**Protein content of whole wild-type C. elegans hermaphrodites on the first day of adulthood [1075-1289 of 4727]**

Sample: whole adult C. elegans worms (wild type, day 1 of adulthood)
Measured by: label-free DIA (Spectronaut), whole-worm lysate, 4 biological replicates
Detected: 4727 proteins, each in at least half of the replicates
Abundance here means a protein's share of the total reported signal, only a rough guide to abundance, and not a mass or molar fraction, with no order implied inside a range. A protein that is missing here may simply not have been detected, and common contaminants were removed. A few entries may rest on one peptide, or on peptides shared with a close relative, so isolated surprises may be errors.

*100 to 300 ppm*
aagr-3 Acid Alpha Glucosidase Relate
abce-1 ABC transporter, class E
abhd-12 ABHydrolase Domain containing homolog
AC3.5 Aminopeptidase-like protein AC3.5
acdh-11 Acyl-CoA dehydrogenase family member 11
acs-13 Fatty Acid CoA Synthetase family
acs-19 Acetyl-coenzyme A synthetase
ads-1 Alkyldihydroxyacetonephosphate synthase
app-1 Xaa-Pro aminopeptidase app-1
apy-1 Apyrase apy-1
aqp-1 AQuaPorin or aquaglyceroporin related
asp-14 ASpartyl Protease
atp-6 ATP synthase subunit a
C01G10.8 Activator of Hsp90 ATPase AHSA1-like N-terminal domain-containing protein
C02B10.4 RRM domain-containing protein
C12D12.1 IgGFc_binding domain-containing protein
C12D8.1 K Homology domain-containing protein
C14B9.2 Probable protein disulfide-isomerase A4
C18B2.3 Uncharacterized protein
C23H3.2 DUF3810 domain-containing protein
C25A1.4 RRM domain-containing protein
C26B9.5 Serine protease K12H4.7
C27H6.8 MYG1 protein C27H6.8
C28H8.3 Uncharacterized helicase C28H8.3
C29F7.2 CHK kinase-like domain-containing protein
C29H12.2 Sugar phosphate transporter domain-containing protein
C39B5.5 Cystatin
C41G7.9 TspO/MBR family protein
C45B2.2 Neuropeptide-Like Protein
C50F2.4 DUF281 domain-containing protein
cah-3 Putative carbonic anhydrase 3
cap-2 F-actin-capping protein subunit beta
cbd-1 Chitin-binding domain protein cbd-1
cchl-1 Probable holocytochrome-c-type synthase
cdd-2 Cytidine deaminase
cdr-4 CaDmium Responsive
CELE_E04F6.9 Periplasmic protein
CELE_F07A5.2 Expressed conserved protein
CELE_F20G2.2 DeHydrogenases, Short chain
CELE_F25E2.2 Abnormal cell migration protein 18-like fibronectin type I domain-containing protein
CELE_F26E4.6 Cytochrome c oxidase polypeptide VIIc
CELE_F41E7.9 RING-type domain-containing protein
CELE_F44E7.4 Insulin-degrading enzyme
CELE_F45D11.15 B30.2/SPRY domain-containing protein
CELE_F53F1.2 NADP-dependent oxidoreductase domain-containing protein
CELE_F55A12.2 Transmembrane protein
CELE_F57H12.6 DUF148 domain-containing protein
CELE_F58B4.5 CHK kinase-like domain-containing protein
CELE_H34I24.2 CUB domain-containing protein
CELE_M01G5.3 Transmembrane protein 120 homolog
CELE_M05D6.5 HIG1 domain-containing protein
CELE_M05D6.6 TAil-Anchored Protein
CELE_M142.5 AD domain-containing protein
CELE_M153.1 Pyrroline-5-carboxylate reductase
CELE_R09F10.5 Neuronal small secreted protein
CELE_R09H10.5 EGF-like domain-containing protein
CELE_R12E2.13 MIR domain-containing protein
CELE_R31.2 Ubiquitin-like domain-containing protein
CELE_T08G11.1 Vacuolar protein sorting-associated protein 13
CELE_T13F3.6 T20D4.11-like domain-containing protein
CELE_T19D12.4 VWFA domain-containing protein
CELE_T24B8.5 ShKT domain-containing protein
CELE_T28D6.6 Developmentally-regulated GTP-binding protein 1
CELE_T28F4.5 Mammalian cell Death Associated Protein related
CELE_W01A11.1 Epoxide hydrolase
CELE_W02D3.12 Succinate dehydrogenase assembly factor 4, mitochondrial
CELE_W07E11.1 glutamate synthase (NADH)
CELE_Y105C5A.8 DUF19 domain-containing protein
CELE_Y105E8A.11 BolA-like protein 3
CELE_Y116A8C.30 NADH dehydrogenase [ubiquinone] 1 alpha subcomplex subunit 12
CELE_Y16B4A.2 Carboxypeptidase
CELE_Y25C1A.13 Delta(3,5)-Delta(2,4)-dienoyl-CoA isomerase, mitochondrial
CELE_Y34B4A.6 DUF19 domain-containing protein
CELE_Y38C1AA.7 DUF7087 domain-containing protein
CELE_Y42H9AR.1 PDZ GRASP-type domain-containing protein
CELE_Y47G6A.15 DUF148 domain-containing protein
CELE_Y51H1A.3 NADH dehydrogenase [ubiquinone] 1 beta subcomplex subunit 8, mitochondrial
CELE_Y60A3A.9 GOLD domain-containing protein
CELE_Y69H2.3 Follistatin-like domain-containing protein
CELE_Y71H2AM.11 Peptidase M20 dimerisation domain-containing protein
CELE_Y7A5A.1 Delta(24)-sterol reductase
CELE_ZC412.3 Abnormal cell migration protein 18-like fibronectin type I domain-containing protein
CELE_ZK1058.9 Uncharacterized protein
cgp-1 GTP-binding protein cgp-1
clec-87 C-type lectin domain-containing protein 87
clu-1 Clustered mitochondria protein homolog
col-117 COLlagen
col-119 COLlagen
col-143 COLlagen
copz-1 Probable coatomer subunit zeta
cpr-5 Cathepsin B-like cysteine proteinase 5
cpt-1 Carnitine Palmitoyl Transferase
csr-1 Chromosome-Segregation and RNAi deficient
cytb-5.2 YTochrome B
dao-3 Dauer or Aging adult Overexpression
dbt-1 Lipoamide acyltransferase component of branched-chain alpha-keto acid dehydrogenase complex, mitochondrial
dct-17 DAF-16/FOXO Controlled, germline Tumor affecting
dhs-3 Protein dhs-3
djr-1.1 Glutathione-independent glyoxalase DJR-1.1
dnj-12 DNaJ domain (Prokaryotic heat shock protein)
dnj-13 DNaJ domain (Prokaryotic heat shock protein)
drr-2 Dietary Restriction Response (WT but not eat-2 lifespan increased)
ech-7 Enoyl-CoA Hydratase
eif-1.a Eukaryotic Initiation Factor
eif-3.B Eukaryotic translation initiation factor 3 subunit B
eif-3.I Eukaryotic translation initiation factor 3 subunit I
erfa-1 Eukaryotic peptide chain release factor subunit 1
F10G2.1 UPF0376 protein F10G2.1
F14E5.2 Golgi apparatus protein 1 homolog
F45G2.8 Mitochondrial import inner membrane translocase subunit tim-16
F54D5.7 Probable glutaryl-CoA dehydrogenase, mitochondrial
famh-136 FAM161 homolog famh-136
far-6 Fatty Acid/Retinol binding protein
frm-1 FERM domain (Protein4.1-ezrin-radixin-moesin) family
gcn-1 GCN (Yeast General Control Nondrepressible) homolog
gcsh-1 Glycine cleavage system H protein
gei-15 GEX Interacting protein
ges-1 Gut esterase 1
glrx-21 Glutaredoxin domain-containing protein
glrx-5 Glutaredoxin
glt-1 Excitatory amino acid transporter
gly-8 Probable N-acetylgalactosaminyltransferase 8
goa-1 Guanine nucleotide-binding protein G(o) subunit alpha
gsa-1 G protein, Subunit Alpha
gsk-3 Glycogen synthase kinase-3
gsp-2 Serine/threonine-protein phosphatase PP1-beta
gst-10 Glutathione S-transferase P 10
gst-26 Glutathione S-Transferase
gst-28 Glutathione S-Transferase
gyf-1 GYF domain-containing protein gyf-1
hars-1 Histidine--tRNA ligase
hil-5 Histone H1.5
his-24 Histone 24
hsp-16.48 Heat shock protein Hsp-16.48/Hsp-16.49
ifd-1 Intermediate filament protein ifd-1
ima-2 Importin subunit alpha-2
ima-3 Importin subunit alpha-3
K02D10.1 Putative NipSnap protein K02D10.1
klp-16 Kinesin like protein
kynu-1 Kynureninase
lgc-34 Ligand-Gated ion Channel
lin-41 Protein lin-41
lsm-3 LSM Sm-like protein
mag-1 Protein mago nashi homolog
marg-1 Pharyngeal MARGginal cell marker
misc-1 Mitochondrial 2-oxoglutarate/malate carrier protein
mmcm-1 Probable methylmalonyl-CoA mutase, mitochondrial
moag-4 Modifier of protein aggregation 4
mog-2 Probable U2 small nuclear ribonucleoprotein A'
msrp-2 MS Related Protein
ncx-2 Na/Ca eXchangers
npp-10 Nuclear pore complex protein Nup98-Nup96
npp-16 Nuclear pore complex protein npp-16
nsun-1 26S rRNA (cytosine-C(5))-methyltransferase nsun-1
nxt-1 NTF2-related export protein
ostd-1 Dolichyl-diphosphooligosaccharide--protein glycosyltransferase subunit 2
pab-2 Polyadenylate-binding protein
pah-1 Phenylalanine-4-hydroxylase
pat-6 Paralyzed arrest at two-fold protein 6
pbs-6 Proteasome subunit beta type-1
pcp-3 Prolyl Carboxy Peptidase like
pfd-3 Probable prefoldin subunit 3
pfd-5 Probable prefoldin subunit 5
phat-3 PHAryngeal gland Toxin-related
ppm-1.A Protein phosphatase ppm-1.A
prp-19 Pre-mRNA-processing factor 19
qdpr-1 Quinoid DihydroPteridine Reductase
R09H10.3 Probable 5-hydroxyisourate hydrolase R09H10.3
R102.4 Uncharacterized protein R102.4
rab-10 Ras-related protein Rab-10
rab-8 RAB family
rars-1 Probable arginine--tRNA ligase, cytoplasmic
rpia-1 Probable-ribose 5-phosphate isomerase
rpn-6.1 Probable 26S proteasome regulatory subunit rpn-6.1
rpt-2 Probable 26S proteasome regulatory subunit 4
rsl-24D1 Probable ribosome biogenesis protein RLP24
sams-4 Probable S-adenosylmethionine synthase 4
sec-23 Yeast SEC homolog
snx-3 Sorting NeXin
sod-3 Superoxide dismutase [Mn] 2, mitochondrial
spcs-3 Signal peptidase complex subunit 3
spp-10 SaPosin-like Protein family
sptl-1 Serine palmitoyltransferase 1
stt-3 Dolichyl-diphosphooligosaccharide--protein glycosyltransferase subunit stt-3
sup-26 SUPpressor
T28D9.1 Uncharacterized protein T28D9.1
tat-4 Phospholipid-transporting ATPase
tax-6 Serine/threonine-protein phosphatase 2B catalytic subunit
tni-3 Troponin I 3
tomm-22 Mitochondrial import receptor subunit TOM22 homolog
tram-1 Translocating chain-associated membrane protein
tsfm-1 Elongation factor Ts, mitochondrial
ttc-36 Tetratricopeptide repeat protein 36
ttr-25 TransThyretin-Related family domain
ttr-41 TransThyretin-Related family domain
ttr-44 TransThyretin-Related family domain
ubc-13 Ubiquitin-conjugating enzyme E2 13
ubc-20 UBiquitin Conjugating enzyme
ubc-9 SUMO-conjugating enzyme UBC9
ubxn-2 UBX domain-containing protein 2
ucr-2.3 Ubiquinol-Cytochrome c oxidoReductase complex
ule-5 Uterine Lumin Expressed/locailized
umps-1 Uridine 5'-monophosphate synthase
unc-108 Ras-related protein Rab-2
unc-78 Actin-interacting protein 1
unc-82 Protein kinase domain-containing protein
unc-89 Muscle M-line assembly protein unc-89
vha-4 V-type proton ATPase 21 kDa proteolipid subunit c''
vpr-1 Major sperm protein
wah-1 Worm AIF (Apoptosis inducing factor) Homolog
wars-1 Tryptophanyl(W) Amino-acyl tRNA Synthetase
xhd-1 xanthine dehydrogenase
Y43F8C.13 Nucleoside hydrolase
zig-11 2 (Zwei) IG domain protein
ZK686.3 Probable dolichyl-diphosphooligosaccharide--protein glycosyltransferase subunit 3